SPAC24C9.06c Aconitate hydratase, mitochondrial in Schizosaccharomyces pombe

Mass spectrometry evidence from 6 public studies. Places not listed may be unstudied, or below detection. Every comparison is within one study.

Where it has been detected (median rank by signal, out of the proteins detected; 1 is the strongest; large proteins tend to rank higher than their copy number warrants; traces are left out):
  cultured cells	rank 130 of 1800 (4 studies, 37 to 240)

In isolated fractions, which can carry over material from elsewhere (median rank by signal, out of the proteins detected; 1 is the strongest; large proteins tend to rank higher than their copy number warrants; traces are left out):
  cultured cells, culture medium	rank 200 of 2800 (1 study)

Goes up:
  fission yeast p41-nmt1:slp1 cells grown in EMM | thiamine (3 h, slp1 repression) vs no thiamine (3 h) | 1.6-fold (n=4)
  fission yeast p41-nmt1:slp1 cells grown in EMM | thiamine (4 h, slp1 repression) vs 0 h | 1.7-fold (n=4)
  fission yeast p41-nmt1:slp1 cells grown in EMM | thiamine (5 h, slp1 repression) vs 0 h | 1.7-fold (n=4)
  fission yeast p41-nmt1:slp1 cells grown in EMM | thiamine (6 h, slp1 repression) vs 0 h | 1.7-fold (n=4)
  Schizosaccharomyces pombe whole-cell lysates | phosphate-free medium for 8 h vs before starvation | 1.8-fold
  Schizosaccharomyces pombe whole-cell lysates | phosphate-free medium for 12 h vs before starvation | 2.1-fold
  Schizosaccharomyces pombe whole-cell lysates | phosphate-free medium for 24 h vs before starvation | 2.6-fold
  culture medium of Schizosaccharomyces pombe cells grown in defined synthetic medium for 12 h | phosphate starvation for 12 h vs phosphate-replete medium | 2.9-fold (n=3)